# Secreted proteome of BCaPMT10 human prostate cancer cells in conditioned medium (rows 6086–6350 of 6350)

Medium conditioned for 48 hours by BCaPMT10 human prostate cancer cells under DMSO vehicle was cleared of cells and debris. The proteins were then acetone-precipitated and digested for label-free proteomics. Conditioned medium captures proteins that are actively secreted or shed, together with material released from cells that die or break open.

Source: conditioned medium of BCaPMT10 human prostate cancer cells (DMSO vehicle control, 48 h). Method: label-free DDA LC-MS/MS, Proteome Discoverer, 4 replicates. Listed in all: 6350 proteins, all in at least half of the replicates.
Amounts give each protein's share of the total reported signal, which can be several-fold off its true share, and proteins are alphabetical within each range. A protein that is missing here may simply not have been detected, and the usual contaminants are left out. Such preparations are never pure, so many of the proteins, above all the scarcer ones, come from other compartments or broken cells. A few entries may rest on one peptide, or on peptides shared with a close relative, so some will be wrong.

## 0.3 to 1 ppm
• Actin-related protein 6 (ACTR6) [Q9GZN1]
• Disintegrin and metalloproteinase domain-containing protein 28 (ADAM28) [Q9UKQ2]
• Adhesion G protein-coupled receptor B1 (ADGRB1) [O14514]
• Adhesion G-protein coupled receptor V1 (ADGRV1) [Q8WXG9]
• Aldo-keto reductase family 7 member A3 (AKR7A3) [O95154]
• Putative glycosyltransferase ALG1-like (ALG1L) [Q6GMV1]
• RNA demethylase ALKBH5 (ALKBH5) [Q6P6C2]
• Cotranscriptional regulator ARB2A (ARB2A) [Q8WUF8]
• Activating signal cointegrator 1 complex subunit 2 (ASCC2) [Q9H1I8]
• Argininosuccinate lyase (ASL) [P04424]
• Breast cancer type 2 susceptibility protein (BRCA2) [P51587]
• Uncharacterized protein C15orf32 (C15orf32) [Q32M92]
• C4b-binding protein alpha chain (C4BPA) [P04003]
• VWFA and cache domain-containing protein 1 (CACHD1) [Q5VU97]
• Calbindin (CALB1) [P05937]
• Calpain-11 (CAPN11) [Q9UMQ6]
• E3 ubiquitin-protein ligase CBLL2 (CBLL2) [Q8N7E2]
• Chromobox protein homolog 8 (CBX8) [Q9HC52]
• Coiled-coil domain-containing protein 137 (CCDC137) [Q6PK04]
• Coiled-coil domain-containing protein 184 (CCDC184) [Q52MB2]
• Coiled-coil domain-containing protein 191 (CCDC191) [Q8NCU4]
• CDC42 small effector protein 2 (CDC42SE2) [Q9NRR3]
• Glutathione-specific gamma-glutamylcyclotransferase 2 (CHAC2) [Q8WUX2]
• Protein Churchill (CHURC1) [Q8WUH1]
• Conserved oligomeric Golgi complex subunit 7 (COG7) [P83436]
• Coilin (COIL) [P38432]
• Cytochrome c oxidase subunit 7B, mitochondrial (COX7B) [P24311]
• Copine-6 (CPNE6) [O95741]
• Cytokine receptor-like factor 3 (CRLF3) [Q8IUI8]
• Cleavage stimulation factor subunit 2 tau variant (CSTF2T) [Q9H0L4]
• mRNA-decapping enzyme 1A (DCP1A) [Q9NPI6]
• Diacylglycerol kinase eta (DGKH) [Q86XP1]
• ATP-dependent RNA helicase DHX33 (DHX33) [Q9H6R0]
• Dynein axonemal heavy chain 3 (DNAH3) [Q8TD57]
• Dynein axonemal heavy chain 5 (DNAH5) [Q8TE73]
• Dedicator of cytokinesis protein 8 (DOCK8) [Q8NF50]
• Translation initiation factor eIF2B subunit delta (EIF2B4) [Q9UI10]
• General transcription and DNA repair factor IIH helicase subunit XPD (ERCC2) [P18074]
• F-box only protein 7 (FBXO7) [Q9Y3I1]
• Fer-1-like protein 5 (FER1L5) [A0AVI2]
• Hepatocyte nuclear factor 3-beta (FOXA2) [Q9Y261]
• GDP-fucose protein O-fucosyltransferase 4 (FUT11) [Q495W5]
• Gem-associated protein 2 (GEMIN2) [O14893]
• Vitamin K-dependent gamma-carboxylase (GGCX) [P38435]
• GRB2-related adapter protein 2 (GRAP2) [O75791]
• Guanylate cyclase soluble subunit alpha-1 (GUCY1A1) [Q02108]
• Histone deacetylase 3 (HDAC3) [O15379]
• Homeodomain-interacting protein kinase 1 (HIPK1) [Q86Z02]
• Putative HLA class I histocompatibility antigen, alpha chain H (HLA-H) [P01893]
• High mobility group nucleosome-binding domain-containing protein 3 (HMGN3) [Q15651]
• Iduronate 2-sulfatase (IDS) [P22304]
• Interleukin-11 (IL11) [P20809]
• Protein JTB (JTB) [O76095]
• KAT8 regulatory NSL complex subunit 3 (KANSL3) [Q9P2N6]
• Histone acetyltransferase KAT7 (KAT7) [O95251]
• Uncharacterized protein KIAA1143 (KIAA1143) [Q96AT1]
• Kinesin-like protein KIF22 (KIF22) [Q14807]
• Protein LEKR1 (LEKR1) [Q6ZMV7]
• Leukemia inhibitory factor receptor (LIFR) [P42702]
• Protein LZIC (LZIC) [Q8WZA0]
• Mediator of RNA polymerase II transcription subunit 1 (MED1) [Q15648]
• Mediator of RNA polymerase II transcription subunit 11 (MED11) [Q9P086]
• Mediator of RNA polymerase II transcription subunit 20 (MED20) [Q9H944]
• Mitochondrial fission factor (MFF) [Q9GZY8]
• Mesoderm induction early response protein 1 (MIER1) [Q8N108]
• Migration and invasion-inhibitory protein (MIIP) [Q5JXC2]
• Protein AF-10 (MLLT10) [P55197]
• Malonyl-CoA decarboxylase, mitochondrial (MLYCD) [O95822]
• Corrinoid adenosyltransferase MMAB (MMAB) [Q96EY8]
• CDK-activating kinase assembly factor MAT1 (MNAT1) [P51948]
• Molybdenum cofactor sulfurase (MOCOS) [Q96EN8]
• M-phase phosphoprotein 6 (MPHOSPH6) [Q99547]
• Metastasis-associated protein MTA1 (MTA1) [Q13330]
• Unconventional myosin-X (MYO10) [Q9HD67]
• N-alpha-acetyltransferase 25, NatB auxiliary subunit (NAA25) [Q14CX7]
• Neuroguidin (NGDN) [Q8NEJ9]
• Nucleotide-binding oligomerization domain-containing protein 2 (NOD2) [Q9HC29]
• Nucleolar protein 4 (NOL4) [O94818]
• Neural proliferation differentiation and control protein 1 (NPDC1) [Q9NQX5]
• NudC domain-containing protein 3 (NUDCD3) [Q8IVD9]
• tRNA N6-adenosine threonylcarbamoyltransferase (OSGEP) [Q9NPF4]
• Pterin-4-alpha-carbinolamine dehydratase 2 (PCBD2) [Q9H0N5]
• PDZ domain-containing protein 11 (PDZD11) [Q5EBL8]
• 5'-3' exonuclease PLD3 (PLD3) [Q8IV08]
• DNA polymerase alpha subunit B (POLA2) [Q14181]
• DNA-directed RNA polymerases I, II, and III subunit RPABC4 (POLR2K) [P53803]
• Presenilin-2 (PSEN2) [P49810]
• Protein-tyrosine kinase 2-beta (PTK2B) [Q14289]
• Tyrosine-protein phosphatase non-receptor type 9 (PTPN9) [P43378]
• Pyrin and HIN domain-containing protein 1 (PYHIN1) [Q6K0P9]
• Queuosine 5'-phosphate N-glycosylase/hydrolase (QNG1) [Q5T6V5]
• Rab11 family-interacting protein 4 (RAB11FIP4) [Q86YS3]
• Ras-related protein Rab-3A (RAB3A) [P20336]
• Ras-related protein Rab-3B (RAB3B) [P20337]
• Ras-related protein Rab-3C (RAB3C) [Q96E17]
• Cell cycle checkpoint control protein RAD9B (RAD9B) [Q6WBX8]
• Man(5)GlcNAc(2)-PP-dolichol translocation protein RFT1 (RFT1) [Q96AA3]
• GTP-binding protein Rit1 (RIT1) [Q92963]
• Ribosomal protein S6 kinase beta-2 (RPS6KB2) [Q9UBS0]
• Ribosomal RNA-processing protein 8 (RRP8) [O43159]
• Sterile alpha motif domain-containing protein 15 (SAMD15) [Q9P1V8]
• SAP30-binding protein (SAP30BP) [Q9UHR5]
• Protein SCAF11 (SCAF11) [Q99590]
• SCAN domain-containing protein 1 (SCAND1) [P57086]
• Splicing factor, suppressor of white-apricot homolog (SFSWAP) [Q12872]
• Protein Shroom4 (SHROOM4) [Q9ULL8]
• UDP-galactose translocator (SLC35A2) [P78381]
• Glucose-6-phosphate exchanger SLC37A4 (SLC37A4) [O43826]
• Amino acid transporter heavy chain SLC3A1 (SLC3A1) [Q07837]
• Nonsense-mediated mRNA decay factor SMG8 (SMG8) [Q8ND04]
• Sphingomyelin phosphodiesterase (SMPD1) [P17405]
• Spermatogenesis-associated protein 16 (SPATA16) [Q9BXB7]
• Kinetochore protein Spc24 (SPC24) [Q8NBT2]
• Spindle and centriole-associated protein 1 (SPICE1) [Q8N0Z3]
• SLIT-ROBO Rho GTPase-activating protein 2B (SRGAP2B) [P0DMP2]
• SLIT-ROBO Rho GTPase-activating protein 2C (SRGAP2C) [P0DJJ0]
• Signal transducer and activator of transcription 5B (STAT5B) [P51692]
• Double-stranded RNA-binding protein Staufen homolog 2 (STAU2) [Q9NUL3]
• Syntaxin-10 (STX10) [O60499]
• Syntaxin-16 (STX16) [O14662]
• Syntaxin-5 (STX5) [Q13190]
• Transgelin-3 (TAGLN3) [Q9UI15]
• F-box-like/WD repeat-containing protein TBL1Y (TBL1Y) [Q9BQ87]
• Teneurin-3 (TENM3) [Q9P273]
• Tuftelin-interacting protein 11 (TFIP11) [Q9UBB9]
• Thymocyte selection-associated high mobility group box protein TOX (TOX) [O94900]
• TNF receptor-associated factor 3 (TRAF3) [Q13114]
• TNF receptor-associated factor 5 (TRAF5) [O00463]
• TRIO and F-actin-binding protein (TRIOBP) [Q9H2D6]
• tRNA dimethylallyltransferase (TRIT1) [Q9H3H1]
• Short transient receptor potential channel 3 (TRPC3) [Q13507]
• Tetraspanin-11 (TSPAN11) [A1L157]
• Tetratricopeptide repeat protein 9C (TTC9C) [Q8N5M4]
• Thioredoxin, mitochondrial (TXN2) [Q99757]
• UDP-N-acetylhexosamine pyrophosphorylase-like protein 1 (UAP1L1) [Q3KQV9]
• Ubiquitin/ISG15-conjugating enzyme E2 L6 (UBE2L6) [O14933]
• Ubiquitin-conjugating enzyme E2 variant 3 (UEVLD) [Q8IX04]
• Histone demethylase UTY (UTY) [O14607]
• Transcription cofactor vestigial-like protein 1 (VGLL1) [Q99990]
• Serine/threonine-protein kinase WNK2 (WNK2) [Q9Y3S1]
• Serine/threonine-protein kinase WNK3 (WNK3) [Q9BYP7]
• Protein YIPF5 (YIPF5) [Q969M3]
• E3 SUMO-protein ligase ZBED1 (ZBED1) [O96006]
• Zinc finger and BTB domain-containing protein 25 (ZBTB25) [P24278]
• Zinc finger and BTB domain-containing protein 47 (ZBTB47) [Q9UFB7]
• Zinc finger protein 665 (ZNF665) [Q9H7R5]
• Zinc finger protein 740 (ZNF740) [Q8NDX6]
• DNA annealing helicase and endonuclease ZRANB3 (ZRANB3) [Q5FWF4]
• Zinc finger X-linked protein ZXDA (ZXDA) [P98168]
• Zinc finger X-linked protein ZXDB (ZXDB) [P98169]

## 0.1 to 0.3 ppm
• Alanyl-tRNA editing protein Aarsd1 (AARSD1) [Q9BTE6]
• ATP-binding cassette sub-family D member 1 (ABCD1) [P33897]
• Dolichyl pyrophosphate Man9GlcNAc2 alpha-1,3-glucosyltransferase (ALG6) [Q9Y672]
• Ankyrin-3 (ANK3) [Q12955]
• AP-1 complex subunit sigma-2 (AP1S2) [P56377]
• cAMP-regulated phosphoprotein 19 (ARPP19) [P56211]
• Autophagy-related protein 2 homolog B (ATG2B) [Q96BY7]
• Bridge-like lipid transfer protein family member 1 (BLTP1) [Q2LD37]
• Breast cancer type 1 susceptibility protein (BRCA1) [P38398]
• BTB/POZ domain-containing protein 9 (BTBD9) [Q96Q07]
• Coiled-coil domain-containing protein 14 (CCDC14) [Q49A88]
• Mitochondrial potassium channel (CCDC51) [Q96ER9]
• Cyclin-H (CCNH) [P51946]
• Claudin-16 (CLDN16) [Q9Y5I7]
• Polyribonucleotide 5'-hydroxyl-kinase Clp1 (CLP1) [Q92989]
• COMM domain-containing protein 9 (COMMD9) [Q9P000]
• Carboxypeptidase A6 (CPA6) [Q8N4T0]
• cTAGE family member 2 (CTAGE1) [Q96RT6]
• Transcriptional repressor CTCFL (CTCFL) [Q8NI51]
• Protein CASP (CUX1) [Q13948]
• Dolichol kinase (DOLK) [Q9UPQ8]
• Egl nine homolog 1 (EGLN1) [Q9GZT9]
• Protein 4.1 (EPB41) [P11171]
• Estrogen-related receptor gamma (ESRRG) [P62508]
• Protein FAM3B (FAM3B) [P58499]
• Ganglioside-induced differentiation-associated protein 1 (GDAP1) [Q8TB36]
• ARF GTPase-activating protein GIT2 (GIT2) [Q14161]
• Glutamate receptor ionotropic, NMDA 2D (GRIN2D) [O15399]
• Immediate early response 3-interacting protein 1 (IER3IP1) [Q9Y5U9]
• Interferon-induced 35 kDa protein (IFI35) [P80217]
• Intraflagellar transport protein 46 homolog (IFT46) [Q9NQC8]
• Integrator complex subunit 2 (INTS2) [Q9H0H0]
• Importin-8 (IPO8) [O15397]
• Lysine-specific demethylase 4C (KDM4C) [Q9H3R0]
• E3 SUMO-protein ligase KIAA1586 (KIAA1586) [Q9HCI6]
• Leucine-rich glioma-inactivated protein 1 (LGI1) [O95970]
• Lengsin (LGSN) [Q5TDP6]
• E3 ubiquitin-protein ligase listerin (LTN1) [O94822]
• Mitochondrial assembly of ribosomal large subunit protein 1 (MALSU1) [Q96EH3]
• Mucosa-associated lymphoid tissue lymphoma translocation protein 1 (MALT1) [Q9UDY8]
• Serine/threonine-protein kinase MARK1 (MARK1) [Q9P0L2]
• MAP/microtubule affinity-regulating kinase 4 (MARK4) [Q96L34]
• Methionine--tRNA ligase, mitochondrial (MARS2) [Q96GW9]
• Mediator of RNA polymerase II transcription subunit 30 (MED30) [Q96HR3]
• Inositol oxygenase (MIOX) [Q9UGB7]
• Molybdenum cofactor biosynthesis protein 1 (MOCS1) [Q9NZB8]
• Motile sperm domain-containing protein 1 (MOSPD1) [Q9UJG1]
• Large ribosomal subunit protein mL54 (MRPL54) [Q6P161]
• Cytochrome c oxidase subunit 3 (MT-CO3) [P00414]
• Interferon-induced GTP-binding protein Mx2 (MX2) [P20592]
• Nucleus accumbens-associated protein 1 (NACC1) [Q96RE7]
• Nucleus accumbens-associated protein 2 (NACC2) [Q96BF6]
• Neuron navigator 2 (NAV2) [Q8IVL1]
• Neuron navigator 3 (NAV3) [Q8IVL0]
• NF-kappa-B-activating protein (NKAP) [Q8N5F7]
• NKAP-like protein (NKAPL) [Q5M9Q1]
• NXPE family member 2 (NXPE2) [Q96DL1]
• Metalloendopeptidase OMA1, mitochondrial (OMA1) [Q96E52]
• Olfactory receptor 4K17 (OR4K17) [Q8NGC6]
• Protein polybromo-1 (PBRM1) [Q86U86]
• Cone cGMP-specific 3',5'-cyclic phosphodiesterase subunit alpha' (PDE6C) [P51160]
• [Pyruvate dehydrogenase (acetyl-transferring)] kinase isozyme 3, mitochondrial (PDK3) [Q15120]
• 5'-AMP-activated protein kinase subunit gamma-1 (PRKAG1) [P54619]
• Putative serine protease 47 (PRSS47P) [A8MTI9]
• Prostaglandin reductase 3 (PTGR3) [Q8N4Q0]
• Tyrosine-protein phosphatase non-receptor type 13 (PTPN13) [Q12923]
• Prenylated Rab acceptor protein 1 (RABAC1) [Q9UI14]
• RNA binding protein fox-1 homolog 1 (RBFOX1) [Q9NWB1]
• RNA binding protein fox-1 homolog 2 (RBFOX2) [O43251]
• RNA binding protein fox-1 homolog 3 (RBFOX3) [A6NFN3]
• REST corepressor 1 (RCOR1) [Q9UKL0]
• Rhomboid domain-containing protein 2 (RHBDD2) [Q6NTF9]
• Rhophilin-2 (RHPN2) [Q8IUC4]
• Reticulon-1 (RTN1) [Q16799]
• Histone deacetylase complex subunit SAP30 (SAP30) [O75446]
• Myotubularin-related protein 13 (SBF2) [Q86WG5]
• Splicing factor, arginine/serine-rich 19 (SCAF1) [Q9H7N4]
• Small G protein signaling modulator 1 (SGSM1) [Q2NKQ1]
• Sodium-dependent phosphate transporter 2 (SLC20A2) [Q08357]
• Zinc transporter ZIP9 (SLC39A9) [Q9NUM3]
• SMC5-SMC6 complex localization factor protein 2 (SLF2) [Q8IX21]
• Structural maintenance of chromosomes protein 5 (SMC5) [Q8IY18]
• Guanine nucleotide exchange protein SMCR8 (SMCR8) [Q8TEV9]
• Sorting nexin-14 (SNX14) [Q9Y5W7]
• Cytospin-A (SPECC1L) [Q69YQ0]
• STARD3 N-terminal-like protein (STARD3NL) [O95772]
• Transcription elongation factor SPT4 (SUPT4H1) [P63272]
• Transcription initiation factor TFIID subunit 6 (TAF6) [P49848]
• TBC1 domain family member 5 (TBC1D5) [Q92609]
• T-box transcription factor TBX6 (TBX6) [O95947]
• Angiopoietin-1 receptor (TEK) [Q02763]
• tRNA (32-2'-O)-methyltransferase regulator THADA (THADA) [Q6YHU6]
• Thyroid hormone receptor alpha (THRA) [P10827]
• Transmembrane protein 141 (TMEM141) [Q96I45]
• Trimeric intracellular cation channel type B (TMEM38B) [Q9NVV0]
• Transmembrane protein 59 (TMEM59) [Q9BXS4]
• Trafficking protein particle complex subunit 6B (TRAPPC6B) [Q86SZ2]
• T cell receptor alpha variable 13-2 (TRAV13-2) [A0A0B4J235]
• E3 ubiquitin-protein ligase TRIM47 (TRIM47) [Q96LD4]
• tRNA:m(4)X modification enzyme TRM13 homolog (TRMT13) [Q9NUP7]
• Ubiquitin-associated protein 2 (UBAP2) [Q5T6F2]
• Ubiquitin-conjugating enzyme E2 H (UBE2H) [P62256]
• E3 ubiquitin-protein ligase UBR1 (UBR1) [Q8IWV7]
• Ubiquitin carboxyl-terminal hydrolase 13 (USP13) [Q92995]
• Vacuolar protein sorting-associated protein 51 homolog (VPS51) [Q9UID3]
• Bifunctional 3'-5' exonuclease/ATP-dependent helicase WRN (WRN) [Q14191]
• NEDD4-like E3 ubiquitin-protein ligase WWP2 (WWP2) [O00308]
• Zinc finger protein 433 (ZNF433) [Q8N7K0]

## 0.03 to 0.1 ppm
• Dynein heavy chain domain-containing protein 1 (DNHD1) [Q96M86]
• G-protein coupled receptor 146 (GPR146) [Q96CH1]
• Homeobox protein HMX3 (HMX3) [A6NHT5]
• Putative uncharacterized protein encoded by LINC00479 (LINC00479) [Q96M42]
• NADH-ubiquinone oxidoreductase chain 4 (MT-ND4) [P03905]
• Olfactory receptor 4A15 (OR4A15) [Q8NGL6]
• Chemokine-like protein TAFA-5 (TAFA5) [Q7Z5A7]